Fjoh_3901 TonB-dependent receptor, Flavobacterium johnsoniae

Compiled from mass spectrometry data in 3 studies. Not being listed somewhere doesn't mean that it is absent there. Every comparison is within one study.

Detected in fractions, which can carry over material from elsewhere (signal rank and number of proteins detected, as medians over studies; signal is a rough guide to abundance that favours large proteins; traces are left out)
* cultured cells, outer membrane — #260 of 1800 (1 study)
* cultured cells, membranes — #260 of 1700 (2 studies, 75 to 440)
* cultured cells, soluble fraction — #560 of 2400 (1 study)

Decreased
* BamA depletion (aTC removed 6 h) vs BamA induced (with aTC) [membranes of Flavobacterium johnsoniae UW101 bamA depletion strain grown in CYE medium]: 5.4× (n=3)